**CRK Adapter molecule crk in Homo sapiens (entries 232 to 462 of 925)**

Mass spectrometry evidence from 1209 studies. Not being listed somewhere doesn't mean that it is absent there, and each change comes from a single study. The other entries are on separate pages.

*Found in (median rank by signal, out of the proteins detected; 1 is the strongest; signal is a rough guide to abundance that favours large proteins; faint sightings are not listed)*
• MCF7-TR cells — #1100 of 3100 (1 study)
• BT-549 cells — #1500 of 5900 (4 studies, 760 to 1900)
• left ventricle myocardium — #1100 of 2700 (2 studies, 720 to 1400)
• midbrain organoids — #1300 of 4400 (2 studies, 760 to 1900)
• CHME3 cells — #1200 of 3800 (1 study)
• A549-ACE2 cells (Homo sapiens with Severe acute respiratory syndrome coronavirus 2) — #1500 of 5700 (3 studies, 1300 to 1900)
• hTERT RPE-1 cells — #1700 of 7100 (3 studies, 1300 to 1800)
• A431/CCKBR cells — #1200 of 3500 (1 study)
• 1BR3-hTERT cells — #1800 of 7400 (1 study)
• LN-229 cells — #1100 of 2900 (1 study)
• umbilical vein endothelial cells — #1500 of 5400 (5 studies, 740 to 1700)
• pancreatic ductal adenocarcinoma xenograft (Homo sapiens with Mus musculus) — #1100 of 2800 (1 study)
• bladder cancer cell lines — #1400 of 4900 (1 study)
• embryoid bodies — #1700 of 7200 (1 study)
• pluripotent stem cells — #1500 of 5600 (1 study)
• naive pluripotent stem cells — #1300 of 4300 (1 study)
• iPSC-derived macrophages — #1400 of 4500 (4 studies, 1200 to 2200)
• skin tumor — #1700 of 6500 (1 study)
• brainstem organoids — #1100 of 3000 (1 study)
• LS180 cells — #2100 of 11000 (1 study)
• A2780 cells — #1600 of 6100 (4 studies, 340 to 2400)
• A549-ACE2 cells — #1600 of 5700 (3 studies, 1500 to 2300)
• SW620 cells — #1500 of 5000 (6 studies, 800 to 2600)
• cancer cell lines — #1700 of 6900 (2 studies, 1300 to 2200)
• Caco-2 cells (Homo sapiens with Severe acute respiratory syndrome coronavirus 2) — #1500 of 5100 (4 studies, 1000 to 1600)
• A673 cells — #1600 of 5900 (2 studies, 1400 to 1800)
• pancreatic tumor — #1500 of 5100 (4 studies, 1200 to 2000)
• brain organoids (Homo sapiens with Oropouche virus) — #1500 of 5200 (1 study)
• carotid atherosclerotic plaque — #1200 of 3000 (2 studies, 960 to 1300)
• A-498 cells — #1500 of 5300 (2 studies, 1200 to 1900)
• hippocampus — #1400 of 4200 (3 studies, 1200 to 1400)
• colon — #1400 of 4300 (9 studies, middle half 1000 to 1700)
• 786-O cells — #850 of 1600 (1 study)
• neuroepithelial stem cells — #1200 of 3200 (1 study)
• ovarian tumor — #1800 of 7300 (3 studies, 1700 to 2400)
• skin organoid epidermis — #1800 of 7100 (1 study)
• pancreatic duct-like organoids — #1500 of 5200 (2 studies, 1300 to 1800)
• SNU-387 cells — #1700 of 6300 (2 studies, 1300 to 2000)
• LUHMES cells — #1500 of 4700 (2 studies, 1300 to 1600)
• RKO cells — #1500 of 5200 (7 studies, 1400 to 2100)
• tumor — #1700 of 6200 (1 study)
• prostate cancer cells — #2000 of 8400 (2 studies, 980 to 2900)
• NCI-H1975 cells — #1600 of 5500 (2 studies, 1300 to 1900)
• iPSC-derived myoblasts — #1600 of 5700 (1 study)
• placenta — #860 of 1600 (3 studies, 840 to 1100)
• frontal lobe — #1200 of 3000 (1 study)
• differentiated SH-SY5Y cells — #780 of 1300 (1 study)
• H441 cells — #1900 of 7700 (2 studies, 1800 to 2000)
• HaCaT cells — #1800 of 7100 (4 studies, 1600 to 3100)
• endothelial cells — #1400 of 4300 (1 study)
• NT2-D1 cells — #1500 of 4800 (1 study)
• medulla oblongata — #1200 of 2900 (1 study)
• VCaP cells — #1700 of 6300 (2 studies, 1500 to 1900)
• iris — #1100 of 2800 (1 study)
• gingival fibroblasts (Homo sapiens with Human alphaherpesvirus 1) — #1600 of 5200 (1 study)
• HAP1 cells — #1800 of 7100 (11 studies, middle half 1700 to 2100)
• Mast97 cells — #2000 of 8700 (1 study)
• iPSC-derived astrocytes (Homo sapiens with JC polyomavirus) — #1900 of 7600 (1 study)
• kidney tubular epithelial cells — #2100 of 9200 (1 study)
• HFE cells — #900 of 1700 (1 study)
• liver sinusoidal endothelial cells — #1800 of 6800 (1 study)
• trophectoderm stem cells — #1200 of 3000 (1 study)
• HFF-1 cells (Homo sapiens with Monkeypox virus) — #1200 of 3000 (1 study)
• Caki-1 cells — #1200 of 2800 (2 studies, 840 to 1500)
• Huh7 cells — #1800 of 7000 (10 studies, middle half 1400 to 2600)
• meningioma — #880 of 1600 (2 studies, 720 to 1000)
• HGEK-16 gingival keratinocytes — #1200 of 3100 (1 study)
• HFFF-TERT fibroblasts (Homo sapiens with Human betaherpesvirus 5) — #1800 of 7000 (2 studies, 1600 to 2100)
• low-grade serous ovarian carcinoma cell lines — #1600 of 5500 (1 study)
• U2OS cells — #1600 of 5200 (16 studies, middle half 1300 to 1900)
• HPNE cells — #1600 of 4900 (1 study)
• astrocytes (Homo sapiens with Severe acute respiratory syndrome coronavirus 2) — #1700 of 5600 (1 study)
• adrenal medulla — #1100 of 2400 (1 study)
• HCT116 cells — #1600 of 5300 (33 studies, middle half 1400 to 2100)
• colon goblet cells — #1800 of 6800 (1 study)
• visceral adipose tissue — #1000 of 2000 (2 studies, 590 to 1400)
• RCC4 cells — #1800 of 6300 (1 study)
• valve interstitial cells — #1900 of 7600 (1 study)
• SK-BR-3 cells — #1700 of 5700 (2 studies, 1000 to 2300)
• cerebellum — #1400 of 3700 (5 studies, 1200 to 1500)
• iPSC-derived cardiomyocyte differentiation culture — #1500 of 4400 (1 study)
• MDA-MB-231-LM2 cells — #1700 of 5600 (1 study)
• HFFF-TERT fibroblasts — #1900 of 6900 (2 studies, 1800 to 1900)
• bone marrow stromal cells — #1200 of 2800 (2 studies, 740 to 1700)
• TT cells — #2000 of 8100 (1 study)
• kidney organoids — #1400 of 3800 (2 studies, 1300 to 1500)
• right atrium — #1600 of 5200 (2 studies, 1300 to 2000)
• HFFF-TERT fibroblasts (Homo sapiens with Vaccinia virus) — #1900 of 6900 (2 studies)
• carotid artery — #1100 of 2200 (1 study)
• meibomian gland carcinoma cells — #1400 of 3800 (1 study)
• NB1 cells — #2100 of 8300 (2 studies, 1900 to 2300)
• MAST109 cells — #2100 of 8700 (1 study)
• HEK293T cells — #1700 of 5400 (43 studies, middle half 1300 to 2300)
• NCI-H292 cells — #1800 of 6000 (1 study)
• NCI-H1650 cells — #1300 of 3300 (1 study)
• SW48 cells — #1300 of 3400 (1 study)
• esophagus — #1600 of 4600 (4 studies, 1100 to 2000)
• EA.hy926 cells — #2100 of 7900 (2 studies, 1400 to 2700)
• left ventricle — #1600 of 5000 (5 studies, 1500 to 1900)
• HEK293 Flp-In cells — #2100 of 8400 (1 study)
• NCI-H2030 cells — #1700 of 5600 (2 studies, 1300 to 2100)
• skeletal muscle myotubes — #1400 of 3400 (2 studies, 1300 to 1400)
• HT-1080 cells — #1700 of 5000 (5 studies, 1500 to 3000)
• SU-DIPGXIII cells — #1200 of 2600 (1 study)
• colorectal adenoma — #1700 of 5200 (2 studies, 1500 to 1900)
• lung alveoli — #960 of 1700 (1 study)
• MKL-1 cells (Homo sapiens with Merkel cell polyomavirus) — #1500 of 3900 (1 study)
• GSC456 glioblastoma stem cells — #2000 of 7000 (1 study)
• colon mucosa — #1400 of 3700 (4 studies, 1100 to 1600)
• DLD-1 cells — #1500 of 4200 (8 studies, middle half 1500 to 1600)
• frontal cortex — #1400 of 3700 (5 studies, 870 to 1600)
• CA1 region of hippocampus — #1700 of 5300 (1 study)
• HEK293A cells — #1600 of 4400 (1 study)
• exocrine pancreas parenchyma — #1200 of 2500 (1 study)
• Huh-7 Lunet cells — #1200 of 2700 (1 study)
• MKN cells — #1100 of 2200 (1 study)
• MRC-5 cells (Homo sapiens with Simian adenovirus Y25 with Severe acute respiratory syndrome coronavirus 2) — #1800 of 5900 (1 study)
• fibroblastic foci — #860 of 1300 (1 study)
• kidney tubules — #1700 of 5000 (1 study)
• SW1710 cells — #1200 of 2500 (1 study)
• NUGC cells — #1100 of 2200 (1 study)
• HT-29 cells — #2100 of 7500 (5 studies, 930 to 2300)
• PC-3 cells — #1800 of 5800 (10 studies, middle half 1600 to 2200)
• iPSC-derived podocytes — #1400 of 3400 (1 study)
• neural stem cells — #2200 of 8400 (2 studies, 1900 to 2500)
• iPSC-derived cortical neurons — #1800 of 5500 (2 studies, 1700 to 1900)
• astrocytes (Homo sapiens with Human immunodeficiency virus 1 with Severe acute respiratory syndrome coronavirus 2) — #1800 of 5600 (1 study)
• primary hepatocytes — #1800 of 5400 (2 studies, 1700 to 1800)
• microglia — #2000 of 7200 (1 study)
• differentiated neurons — #1400 of 3200 (1 study)
• exocrine pancreas — #1800 of 5800 (2 studies, 1500 to 2200)
• SCC61 cells — #1400 of 3300 (1 study)
• BeWo b30 cells — #1500 of 4000 (1 study)
• hepatic stellate cells — #1900 of 6400 (1 study)
• iPSC-derived midbrain dopaminergic neurons — #2000 of 6800 (2 studies, 1700 to 2300)
• pancreatic neuroendocrine neoplasm — #2000 of 7000 (1 study)
• NCI-H1568 cells — #2100 of 7200 (1 study)
• seminal vesicle — #1000 of 1800 (1 study)
• H226 cells — #1400 of 3100 (1 study)
• Caki-2 cells — #1400 of 3300 (1 study)
• VL-17A cells — #1900 of 6100 (1 study)
• amygdala — #1000 of 1700 (1 study)
• skin — #1400 of 3400 (9 studies, middle half 1200 to 1700)
• mature scar — #920 of 1400 (1 study)
• MCF-7 cells — #1700 of 5000 (25 studies, middle half 1500 to 2100)
• RD cells — #2100 of 7700 (2 studies, 1700 to 2600)
• WI-38 cells — #1200 of 2500 (1 study)
• Ewing sarcoma cells — #2100 of 7300 (1 study)
• tear fluid — #1400 of 3100 (4 studies, 970 to 1600)
• colon organoids — #1400 of 3300 (3 studies, 1400 to 2700)
• premotor cortex — #1500 of 3700 (1 study)
• MCF7 and T47D cells — #2100 of 7400 (1 study)
• Patu-T cells — #1300 of 2800 (1 study)
• T24 cells — #1600 of 4400 (4 studies, 610 to 2000)
• H4 cells — #1800 of 5100 (1 study)
• foreskin fibroblasts — #1400 of 3000 (3 studies, 1200 to 1400)
• HCC1937 cells — #1600 of 4100 (1 study)
• BT40 cells — #1700 of 4600 (1 study)
• AsPC-1 cells — #1600 of 4000 (3 studies, 1400 to 2400)
• keratinocytes — #1600 of 4000 (5 studies, 1200 to 1800)
• SNU-C5 cells (Homo sapiens with Escherichia coli) — #2400 of 9100 (1 study)
• SK-MEL-2 cells — #2000 of 6600 (1 study)
• fibroblasts (Homo sapiens with Murine respirovirus) — #2100 of 7300 (1 study)
• SK-HEP-1 cells — #1500 of 3600 (1 study)
• lung — #1500 of 3400 (9 studies, middle half 1200 to 1500)
• triple-negative breast cancer cells — #1200 of 2300 (1 study)
• trophectoderm-like cells — #2300 of 8600 (1 study)
• Calu-3 cells (Homo sapiens with Severe acute respiratory syndrome coronavirus 2) — #2200 of 7400 (4 studies, 1700 to 2700)
• ReN-derived astrocytes — #1200 of 2300 (1 study)
• heart left ventricle — #1700 of 4300 (4 studies, 1200 to 2200)
• LM3 cells — #1800 of 5300 (1 study)
• SK-N-SH cells (Homo sapiens with West Nile virus) — #1400 of 3200 (1 study)
• pluripotent stem cell-derived neurons — #1600 of 4100 (1 study)
• head and neck squamous cell carcinoma tumor — #2400 of 9200 (1 study)
• MelJuSo cells — #2100 of 6700 (1 study)
• T-REx-293 cells — #2100 of 7100 (2 studies, 1500 to 2800)
• A549 cells (Homo sapiens with Human adenovirus C serotype 5) — #1900 of 5600 (1 study)
• glioblastoma cells — #1500 of 3600 (7 studies, 870 to 2100)
• A431 cells — #2000 of 6200 (4 studies, 1400 to 2200)
• dorsolateral prefrontal cortex — #1400 of 2800 (1 study)
• alveolar type 2 epithelial cells — #1300 of 2600 (1 study)
• granulosa cells — #1600 of 4000 (4 studies, 1500 to 2100)
• organotypic epidermis — #2100 of 6700 (1 study)
• adipose-derived stem cells — #1400 of 3100 (1 study)
• bone marrow stromal stem cells — #1600 of 3700 (1 study)
• pancreatic tumor epithelium — #1400 of 3200 (1 study)
• 2102Ep cells — #1500 of 3200 (1 study)
• JHOC-5 cells — #2100 of 6900 (2 studies, 2100 to 2200)
• HEK293 cells — #2000 of 6000 (47 studies, middle half 1600 to 2700)
• fibroblasts — #2100 of 6800 (5 studies, 590 to 2800)
• RPE1 cells — #1600 of 3800 (4 studies, 960 to 2300)
• HCT-15 cells — #2000 of 5900 (2 studies, 800 to 3200)
• liver metastasis — #2200 of 7000 (1 study)
• macrophages — #1600 of 3900 (1 study)
• urinary bladder — #1700 of 4600 (1 study)
• H1688 cells — #1200 of 2200 (1 study)
• AC16 cells (Homo sapiens with Severe acute respiratory syndrome coronavirus 2) — #1700 of 4400 (1 study)
• olfactory bulb — #1400 of 3000 (2 studies, 960 to 1900)
• ARPE-19 cells — #2100 of 6600 (2 studies, 880 to 3300)
• patient-derived glioblastoma cells — #1700 of 4100 (1 study)
• colorectal tumor — #1700 of 4000 (5 studies, 550 to 2000)
• pancreatic stellate cells — #1300 of 2600 (2 studies, 640 to 2000)
• SNU-C5 cells — #2300 of 8000 (1 study)
• LNCaP cells — #1800 of 5000 (6 studies, 1400 to 3200)
• iPS cells — #1600 of 3800 (4 studies, 1200 to 1900)
• A375R cells — #2000 of 5600 (1 study)
• pancreatic stroma — #1200 of 2000 (1 study)
• SW1990 cells — #2200 of 7000 (1 study)
• liver — #1800 of 4700 (19 studies, middle half 1700 to 2400)
• Huh7 xenograft tumor (Homo sapiens with Mus musculus) — #1700 of 4400 (1 study)
• HFFF-TERT fibroblasts (Homo sapiens with human cytomegalovirus) — #2000 of 5800 (1 study)
• tumor interstitial fluid — #1200 of 2200 (1 study)
• OE33 cells — #1900 of 5500 (1 study)
• pancreas — #1800 of 4500 (5 studies, 1100 to 2200)
• breast tumor — #1600 of 3700 (6 studies, 280 to 2100)
• KCNR cells — #2500 of 8700 (1 study)
• Hs 766T cells — #1300 of 2400 (2 studies, 1200 to 1400)
• A549 cells (Homo sapiens with Simian adenovirus Y25 with Severe acute respiratory syndrome coronavirus 2) — #2100 of 6400 (1 study)
• skeletal muscle fibers — #1200 of 2200 (1 study)
• MCF10A cells — #2100 of 6000 (8 studies, middle half 1600 to 2300)
• cytotrophoblast progenitor cells — #1400 of 2900 (1 study)
• mature monocyte-derived dendritic cells (Homo sapiens with human herpesvirus 1) — #1600 of 3800 (1 study)
• H1792 cells — #1400 of 2900 (1 study)
• MRC-5 cells — #1800 of 4700 (2 studies, 1800 to 1900)
• hepatocyte spheroids — #1500 of 3200 (3 studies, 1400 to 1600)
• 143B cells — #1800 of 4500 (1 study)
• paraganglioma — #1600 of 3500 (1 study)
• Flp-In 293 cells — #2300 of 7700 (1 study)
• Ramos cells — #2000 of 5500 (4 studies, 1300 to 2700)
• SCC13 cells — #1800 of 4400 (1 study)
• HPDE cells — #1400 of 2500 (1 study)